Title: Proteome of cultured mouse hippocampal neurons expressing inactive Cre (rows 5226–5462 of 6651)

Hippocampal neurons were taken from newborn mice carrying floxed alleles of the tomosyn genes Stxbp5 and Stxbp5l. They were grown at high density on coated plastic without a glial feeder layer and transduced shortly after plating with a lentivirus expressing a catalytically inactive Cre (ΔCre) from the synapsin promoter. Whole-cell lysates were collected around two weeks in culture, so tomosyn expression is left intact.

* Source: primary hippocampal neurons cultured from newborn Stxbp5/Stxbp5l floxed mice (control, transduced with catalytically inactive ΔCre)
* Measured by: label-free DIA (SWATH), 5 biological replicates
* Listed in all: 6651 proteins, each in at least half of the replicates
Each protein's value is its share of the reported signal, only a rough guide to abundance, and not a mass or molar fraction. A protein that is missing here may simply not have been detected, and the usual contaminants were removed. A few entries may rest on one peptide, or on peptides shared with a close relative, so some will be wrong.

Metal transporter CNNM2 (Cnnm2) [Q3TWN3]: 17 ppm; Endosomal/lysosomal proton channel TMEM175 (Tmem175) [Q9CXY1]: 17 ppm; Soluble calcium-activated nucleotidase 1 (Cant1) [Q8VCF1]: 17 ppm; Transient receptor potential cation channel subfamily V member 2 (Trpv2) [Q9WTR1]: 17 ppm; SANT and BTB domain regulator of class switch recombination (Sanbr) [Q68FF0]: 17 ppm; Na(+)/H(+) exchange regulatory cofactor NHE-RF2 (Nherf2) [Q9JHL1]: 17 ppm; Serine/threonine-protein kinase Nek1 (Nek1) [P51954]: 17 ppm; E3 ubiquitin-protein ligase CBL-B (Cblb) [Q3TTA7]: 17 ppm; 2-(3-amino-3-carboxypropyl)histidine synthase subunit 1 (Dph1) [Q5NCQ5]: 17 ppm; Ubiquitin-conjugating enzyme E2 A (Ube2a) [Q9Z255]: 17 ppm; Vacuolar protein sorting-associated protein 37B (Vps37b) [Q8R0J7]: 17 ppm; Protein kinase C zeta type (Prkcz) [Q02956]: 17 ppm; Secretogranin-3 (Scg3) [P47867]: 17 ppm; AT-rich interactive domain-containing protein 1B (Arid1b) [E9Q4N7]: 17 ppm.
Rab GTPase-binding effector protein 2 (Rabep2) [Q91WG2]: 17 ppm; Sprouty-related, EVH1 domain-containing protein 1 (Spred1) [Q924S8]: 17 ppm; WW domain-containing oxidoreductase (Wwox) [Q91WL8]: 17 ppm; 2-methoxy-6-polyprenyl-1,4-benzoquinol methylase, mitochondrial (Coq5) [Q9CXI0]: 17 ppm; Thioredoxin domain-containing protein 15 (Txndc15) [Q6P6J9]: 17 ppm; Myelin transcription factor 1-like protein (Myt1l) [P97500]: 17 ppm, found in 4 of 5; Glycosylation-dependent cell adhesion molecule 1 (Glycam1) [Q02596]: 17 ppm; Liprin-beta-2 (Ppfibp2/Ppfibp1) [O35711]: 17 ppm; Testis-expressed protein 2 (Tex2) [Q6ZPJ0]: 17 ppm; Nuclear factor 1 A-type (Nfia) [Q02780]: 17 ppm; Protein unc-119 homolog A (Unc119) [Q9Z2R6]: 17 ppm; CTD nuclear envelope phosphatase 1 (Ctdnep1) [Q3TP92]: 17 ppm; Protein cereblon (Crbn) [Q8C7D2]: 17 ppm; Cytoplasmic dynein 2 heavy chain 1 (Dync2h1) [Q45VK7]: 17 ppm.
Pre-mRNA-splicing factor 38B (Prpf38b) [Q80SY5]: 17 ppm; Antigen peptide transporter 1 (Tap1) [P21958]: 17 ppm; Islet cell autoantigen 1-like protein (Ica1l) [Q3TY65]: 17 ppm; Vesicle-associated membrane protein 5 (Vamp5) [Q9Z2P8]: 17 ppm; Prolyl 3-hydroxylase 1 (P3h1) [Q3V1T4]: 17 ppm; Retinoblastoma-associated protein (Rb1) [P13405]: 17 ppm, found in 4 of 5; Homeobox protein cut-like 1 (Cux1) [P53564]: 17 ppm; Reticulon-4 receptor (Rtn4r) [Q99PI8]: 17 ppm; Torsin-2A (Tor2a) [Q8R1J9]: 17 ppm; Lipid droplet-regulating VLDL assembly factor AUP1 (Aup1) [P70295]: 17 ppm; Protein unc-45 homolog A (Unc45a) [Q99KD5]: 17 ppm; Sialin (Slc17a5) [Q8BN82]: 17 ppm; Chitobiosyldiphosphodolichol beta-mannosyltransferase (Alg1) [Q921Q3]: 17 ppm; Sphingosine 1-phosphate receptor 3 (S1pr3) [Q9Z0U9]: 17 ppm.
Metallo-beta-lactamase domain-containing protein 1 (Mblac1) [Q8BWY4]: 17 ppm; Matrix-remodeling-associated protein 7 (Mxra7) [Q9CZH7]: 17 ppm; Mitochondrial glutathione transporter SLC25A40 (Slc25a40) [Q8BGP6]: 17 ppm; Target of EGR1 protein 1 (Toe1) [Q9D2E2]: 17 ppm; Gamma-tubulin complex component 4 (Tubgcp4) [Q9D4F8]: 16 ppm; U6 snRNA-associated Sm-like protein LSm6 (Lsm6) [P62313]: 16 ppm; Protein angel homolog 2 (Angel2) [Q8K1C0]: 16 ppm; Sodium-coupled neutral amino acid symporter 2 (Slc38a2) [Q8CFE6]: 16 ppm; Phospholipid scramblase 1 (Plscr1) [Q9JJ00]: 16 ppm; Splicing factor 3B subunit 6 (Sf3b6) [P59708]: 16 ppm; Pleckstrin homology domain-containing family O member 2 (Plekho2) [Q8K124]: 16 ppm; Cholesterol transporter ABCA5 (Abca5) [Q8K448]: 16 ppm; Kinesin-like protein KIF1B (Kif1b) [Q60575]: 16 ppm; Death-associated protein kinase 1 (Dapk1) [Q80YE7]: 16 ppm.
Protein CLN8 (Cln8) [Q9QUK3]: 16 ppm; Amidophosphoribosyltransferase (Ppat) [Q8CIH9]: 16 ppm; Rab9 effector protein with kelch motifs (Rabepk) [Q8VCH5]: 16 ppm; DNA topoisomerase 3-beta-1 (Top3b) [Q9Z321]: 16 ppm; Thioredoxin-like protein 4A (Txnl4a) [P83877]: 16 ppm; 4'-phosphopantetheine phosphatase (Pank4) [Q80YV4]: 16 ppm; SNARE-associated protein Snapin (Snapin) [Q9Z266]: 16 ppm; Protein HEXIM1 (Hexim1) [Q8R409]: 16 ppm; Solute carrier family 15 member 4 (Slc15a4) [Q91W98]: 16 ppm; Aminopeptidase N (Anpep) [P97449]: 16 ppm, found in 4 of 5; E3 ubiquitin-protein ligase HECW1 (Hecw1) [Q8K4P8]: 16 ppm; Muskelin (Mkln1) [O89050]: 16 ppm; Zinc finger CCHC domain-containing protein 8 (Zcchc8) [Q9CYA6]: 16 ppm; Histone acetyltransferase KAT7 (Kat7) [Q5SVQ0]: 16 ppm.
Protocadherin gamma A8 (Pcdhga8) [Q91XY0]: 16 ppm; EKC/KEOPS complex subunit Lage3 (Lage3) [Q9CR70]: 16 ppm; Protein EFR3 homolog A (Efr3a) [Q8BG67]: 16 ppm; E3 ubiquitin ligase Rnf157 (Rnf157) [Q3TEL6]: 16 ppm; WD_REPEATS_REGION domain-containing protein (Wdr20) [Q3UWE6]: 16 ppm; Insulin receptor (Insr) [P15208]: 16 ppm; Phostensin (Ppp1r18) [Q8BQ30]: 16 ppm; Protein FAM3C (Fam3c) [Q91VU0]: 16 ppm; Protein Wnt-8b (Wnt8b) [Q9WUD6]: 16 ppm; Negative elongation factor D (Nelfcd) [Q922L6]: 16 ppm; Thyroid hormone-inducible hepatic protein (Thrsp) [Q62264]: 16 ppm; DnaJ homolog subfamily A member 4 (Dnaja4) [Q9JMC3]: 16 ppm; PHD-type domain-containing protein (Rsf1) [E9PWW9]: 16 ppm; B30.2/SPRY domain-containing protein (Spryd3) [E9Q9B3]: 16 ppm.
Semaphorin-4A (Sema4a) [Q62178]: 16 ppm; Stromal interaction molecule 2 (Stim2) [P83093]: 16 ppm; ATPase MORC2A (Morc2a) [Q69ZX6]: 16 ppm; Zinc finger autosomal protein (Zfa) [P23607]: 16 ppm; Raftlin (Rftn1) [Q6A0D4]: 16 ppm; Protein DOP1B (Dop1b) [Q3UHQ6]: 16 ppm; Up-regulator of cell proliferation (Urgcp) [Q5NCI0]: 16 ppm; AP-4 complex subunit mu-1 (Ap4m1) [Q9JKC7]: 16 ppm; ATP-binding cassette sub-family B member 10, mitochondrial (Abcb10) [Q9JI39]: 16 ppm; TPR_REGION domain-containing protein (Ttc13) [A0A1L1SSC7]: 16 ppm, found in 4 of 5; Chromodomain-helicase-DNA-binding protein 2 (Chd2) [E9PZM4]: 16 ppm; Peroxisomal membrane protein 11B (Pex11b) [Q9Z210]: 16 ppm; Induced myeloid leukemia cell differentiation protein Mcl-1 homolog (Mcl1) [P97287]: 16 ppm; Uridine-cytidine kinase 2 (Uck2) [Q99PM9]: 16 ppm.
Transcription factor Dp-1 (Tfdp1) [Q08639]: 16 ppm; GRB2-associated and regulator of MAPK protein (Garem1) [Q3UFT3]: 16 ppm; Transmembrane protein 121B (Tmem121b) [Q99MX7]: 16 ppm; Family with sequence similarity 171, member A1 (Fam171a1) [A2ATK9]: 16 ppm; Vang-like protein 1 (Vangl1) [Q80Z96]: 16 ppm, found in 4 of 5; CDKN2A-interacting protein (Cdkn2aip) [Q8BI72]: 16 ppm; CXADR-like membrane protein (Clmp) [Q8R373]: 16 ppm; ER membrane protein complex subunit 5 (Mmgt1) [Q8K273]: 16 ppm; Phospholipid-transporting ATPase 11C (Atp11c) [Q9QZW0]: 16 ppm; Pre-mRNA-processing factor 39 (Prpf39) [Q8K2Z2]: 16 ppm; Excitatory amino acid transporter 3 (Slc1a1) [P51906]: 16 ppm; Calcium homeostasis endoplasmic reticulum protein (Cherp) [Q8CGZ0]: 16 ppm; Large ribosomal subunit protein uL14m (Mrpl14) [Q9D1I6]: 16 ppm; Zinc finger matrin-type protein 2 (Zmat2) [Q9CPW7]: 16 ppm.
ATP synthase F(0) complex subunit j, mitochondrial (Atp5mj) [P56379]: 16 ppm; Cell division cycle protein 27 homolog (Cdc27) [A2A6Q5]: 16 ppm; Elongator complex protein 4 (Elp4) [Q9ER73]: 16 ppm; Protein tyrosine phosphatase domain-containing protein 1 (Ptpdc1) [Q6NZK8]: 16 ppm; DISP complex protein LRCH3 (Lrch3) [Q8BVU0]: 16 ppm; Periodic tryptophan protein 2 homolog (Pwp2) [Q8BU03]: 16 ppm; E3 ubiquitin-protein ligase BRE1B (Rnf40) [Q3U319]: 16 ppm; Rap guanine nucleotide exchange factor-like 1 (Rapgefl1) [Q68EF8]: 16 ppm; Sperm-associated antigen 7 (Spag7) [Q7TNE3]: 16 ppm, found in 4 of 5; NF-kappa-B essential modulator (Ikbkg) [O88522]: 16 ppm; Centrosomal protein of 41 kDa (Cep41) [Q99NF3]: 16 ppm; Phosphatase and actin regulator 4 (Phactr4) [Q501J7]: 16 ppm; Baculoviral IAP repeat-containing protein 2 (Birc2) [Q62210]: 16 ppm; Polyprenol dehydrogenase (Dhrsx) [Q8VBZ0]: 16 ppm.
Cdc42 effector protein 1 (Cdc42ep1) [Q91W92]: 16 ppm; Protein phosphatase 1 regulatory subunit 37 (Ppp1r37) [Q8BKR5]: 16 ppm; Hexosaminidase D (Hexd) [Q3U4H6]: 16 ppm; Zinc finger protein 512B (Zfp512b) [Q6PHP4]: 16 ppm; Protein polybromo-1 (Pbrm1) [Q8BSQ9]: 16 ppm; Neuronal vesicle trafficking-associated protein 1 (Nsg1) [Q62092]: 16 ppm; MAM domain-containing glycosylphosphatidylinositol anchor protein 1 (Mdga1) [Q0PMG2]: 16 ppm; Copper-transporting ATPase 2 (Atp7b) [Q64446]: 16 ppm; Glutamine--fructose-6-phosphate aminotransferase [isomerizing] 2 (Gfpt2) [Q9Z2Z9]: 16 ppm; Kelch domain-containing protein 2 (Klhdc2) [Q4G5Y1]: 16 ppm; Protein kinase domain-containing protein (Trp53rka) [Q5U452]: 16 ppm; tRNA (guanine(26)-N(2))-dimethyltransferase (Trmt1) [Q3TX08]: 16 ppm; F-box/WD repeat-containing protein 8 (Fbxw8) [Q8BIA4]: 16 ppm; Leucine-rich repeat and fibronectin type-III domain-containing protein 5 (Lrfn5) [Q8BXA0]: 16 ppm.
DDRGK domain-containing protein 1 (Ddrgk1) [Q80WW9]: 16 ppm; U3 small nucleolar RNA-associated protein 15 homolog (Utp15) [Q8C7V3]: 16 ppm; Solute carrier family 35 member F3 (Slc35f3) [Q1LZI2]: 16 ppm; Small G protein signaling modulator 3 (Sgsm3) [Q8VCZ6]: 16 ppm; NACHT domain- and WD repeat-containing protein 1 (Nwd1) [A6H603]: 16 ppm; Kelch-like protein 11 (Klhl11) [Q8CE33]: 16 ppm; Signal peptide peptidase-like 2B (Sppl2b) [Q3TD49]: 16 ppm; Ig-like domain-containing protein (Lrrn2) [Q6PHP6]: 16 ppm; Choline/ethanolamine kinase (Chkb) [O55229]: 16 ppm; Serine/threonine-protein phosphatase 2A 55 kDa regulatory subunit B beta isoform (Ppp2r2b) [Q6ZWR4]: 16 ppm; N-acetyltransferase 8F1 (Nat8f1) [Q9JIZ0]: 16 ppm; Queuosine 5'-phosphate N-glycosylase/hydrolase (QNG1) [G3X8U3]: 16 ppm; Protein SERAC1 (Serac1) [Q3U213]: 16 ppm; Double zinc ribbon and ankyrin repeat-containing protein 1 (Dzank1) [Q8C008]: 16 ppm.
Ras association domain-containing protein 2 (Rassf2) [Q8BMS9]: 16 ppm; Ubiquitin-related modifier 1 (Urm1) [Q9D2P4]: 16 ppm; Serine/threonine-protein kinase WNK3 (Wnk3) [Q80XP9]: 16 ppm; Amyloid beta precursor protein binding family B member 2 (Apbb2) [Q9DBR4]: 16 ppm; Ankyrin repeat and SOCS box protein 1 (Asb1) [Q9WV74]: 16 ppm; Disheveled-associated activator of morphogenesis 2 (Daam2/Daam1) [Q80U19]: 16 ppm; Tubby-related protein 3 (Tulp3) [O88413]: 15 ppm; Cytosolic iron-sulfur assembly component 3 (Ciao3) [Q7TMW6]: 15 ppm; Creatine kinase M-type (Ckm/Ckb) [P07310]: 15 ppm; Sodium/hydrogen exchanger 1 (Slc9a1) [Q61165]: 15 ppm; V-set and immunoglobulin domain-containing protein 10-like (Vsig10l) [D3YZF7]: 15 ppm, found in 4 of 5; Cilia- and flagella-associated protein 410 (Cfap410) [Q8C6G1]: 15 ppm; WD repeat-containing protein 19 (Wdr19) [Q3UGF1]: 15 ppm; Serine/threonine-protein kinase VRK3 (Vrk3) [Q8K3G5]: 15 ppm.
Insulin receptor substrate 1 (Irs1) [P35569]: 15 ppm; tRNA (32-2'-O)-methyltransferase regulator THADA (Thada) [A8C756]: 15 ppm; Solute carrier family 25 member 35 (Slc25a35) [Q5SWT3]: 15 ppm; Protocadherin-16 (Dchs1) [E9PVD3]: 15 ppm; Carboxy-terminal domain RNA polymerase II polypeptide A small phosphatase 1 (Ctdsp1) [P58466]: 15 ppm; Rab-GAP TBC domain-containing protein (Tbc1d19) [Q8VDV7]: 15 ppm; Tumor necrosis factor receptor type 1-associated DEATH domain protein (Tradd) [Q3U0V2]: 15 ppm; 40-kDa huntingtin-associated protein (F8a1) [Q00558]: 15 ppm; Complex I assembly factor TIMMDC1, mitochondrial (Timmdc1) [Q8BUY5]: 15 ppm; Glutathione hydrolase 1 proenzyme (Ggt1) [Q60928]: 15 ppm; Egl nine homolog 1 (Egln1) [Q91YE3]: 15 ppm; Inactive tyrosine-protein kinase PEAK1 (Peak1) [Q69Z38]: 15 ppm; Platelet-activating factor acetylhydrolase 2, cytoplasmic (Pafah2) [Q8VDG7]: 15 ppm; Complement C4-B (C4b) [P01029]: 15 ppm.
Protein YIPF6 (Yipf6) [Q8BR70]: 15 ppm; Collagen alpha-1(VI) chain (Col6a1) [Q04857]: 15 ppm, found in 4 of 5; Coatomer subunit zeta-2 (Copz2) [Q9JHH9]: 15 ppm; Fanconi anemia core complex-associated protein 100 (Faap100) [A2ACJ2]: 15 ppm; Tetraspanin-15 (Tspan15) [F7BWT7]: 15 ppm; X-linked retinitis pigmentosa GTPase regulator (Rpgr) [Q9R0X5]: 15 ppm; ATP-binding cassette, sub-family C (CFTR/MRP), member 8 (Abcc8) [B2RUS7]: 15 ppm; Copper transport protein ATOX1 (Atox1) [O08997]: 15 ppm, found in 4 of 5; Trimethyllysine dioxygenase, mitochondrial (Tmlhe) [Q91ZE0]: 15 ppm; Sterile alpha motif domain-containing protein 14 (Samd14) [Q8K070]: 15 ppm; Antigen peptide transporter 2 (Tap2) [P36371]: 15 ppm; Exosome complex component RRP41 (Exosc4) [Q921I9]: 15 ppm; Scaffold attachment factor B2 (Safb2) [Q80YR5]: 15 ppm; Protein Aster-A (Gramd1a) [Q8VEF1]: 15 ppm.
ATP synthase mitochondrial F1 complex assembly factor 1 (Atpaf1) [Q811I0]: 15 ppm; General transcription factor 3C polypeptide 5 (Gtf3c5) [Q8R2T8]: 15 ppm; Frizzled-3 (Fzd3) [Q61086]: 15 ppm; Activating signal cointegrator 1 complex subunit 2 (Ascc2) [Q91WR3]: 15 ppm; Protein DDI1 homolog 2 (Ddi2) [A2ADY9]: 15 ppm; Double C2-like domain-containing protein alpha (Doc2a) [Q7TNF0]: 15 ppm; TLC domain-containing protein 4 (Tlcd4) [Q8CGF5]: 15 ppm; Serine/arginine repetitive matrix protein 1 (Srrm1) [Q52KI8]: 15 ppm; Surfeit locus protein 6 (Surf6) [P70279]: 15 ppm; Putative mitochondrial import inner membrane translocase subunit Tim8 A-B (Timm8a2/Timm8a1) [Q4FZG7]: 15 ppm; Glutamate receptor ionotropic, NMDA 2A (Grin2a) [P35436]: 15 ppm; DNA-directed RNA polymerases I and III subunit RPAC2 (Polr1d) [P97304]: 15 ppm, found in 4 of 5; RNA-binding protein 43 (Rbm43) [Q99J64]: 15 ppm, found in 3 of 5; Activin receptor type-1B (Acvr1b) [Q61271]: 15 ppm.
Snf2-related CREBBP activator protein (Srcap) [A0A087WQ44]: 15 ppm; N-acetylaspartate synthetase (Nat8l) [Q3UGX3]: 15 ppm; Inositol monophosphatase 2 (Impa2) [Q91UZ5]: 15 ppm; RNA-binding protein 12B-B (Rbm12b2/Rbm12b1) [Q66JV4]: 15 ppm; CD151 antigen (Cd151) [O35566]: 15 ppm; Protein OS-9 (Os9) [Q8K2C7]: 15 ppm; Peptidyl-prolyl cis-trans isomerase-like 4 (Ppil4) [Q9CXG3]: 15 ppm; Dynein, axonemal, heavy chain 6 (Dnah6) [E9Q0B6]: 15 ppm; Intermembrane lipid transfer protein VPS13C (Vps13c) [Q8BX70]: 15 ppm; Broad substrate specificity ATP-binding cassette transporter ABCG2 (Abcg2) [Q7TMS5]: 15 ppm; Protein C-mannosyl-transferase DPY19L3 (Dpy19l3) [Q71B07]: 15 ppm; Pre-mRNA-splicing factor CWC25 homolog (Cwc25) [Q9DBF7]: 15 ppm; Vacuolar protein sorting-associated protein 37C (Vps37c) [Q8R105]: 15 ppm; Mediator of RNA polymerase II transcription subunit 24 (Med24) [Q99K74]: 15 ppm.
N(6)-adenosine-methyltransferase catalytic subunit METTL3 (Mettl3) [Q8C3P7]: 15 ppm; WAS/WASL-interacting protein family member 2 (Wipf2) [Q6PEV3]: 15 ppm; Forkhead box protein K2 (Foxk2) [Q3UCQ1]: 15 ppm; Ecotropic viral integration site 5 protein (Evi5) [P97366]: 15 ppm; Small conductance calcium-activated potassium channel protein 2 (Kcnn2) [P58390]: 15 ppm; Pleckstrin homology domain-containing family A member 1 (Plekha1) [Q8BUL6]: 15 ppm; Pre-mRNA-processing factor 17 (Cdc40) [Q9DC48]: 15 ppm; G kinase-anchoring protein 1 (Gkap1) [Q9JMB0]: 15 ppm; Pecanex-like protein 4 (Pcnx4) [Q3UVY5]: 15 ppm; Inositol 1,4,5-trisphosphate-gated calcium channel ITPR1 (Itpr1) [P11881]: 15 ppm; Pachytene checkpoint protein 2 homolog (Trip13) [Q3UA06]: 15 ppm; Prothymosin alpha (Ptma) [P26350]: 15 ppm; DENN domain-containing protein 2A (Dennd2a) [Q8C4S8]: 15 ppm.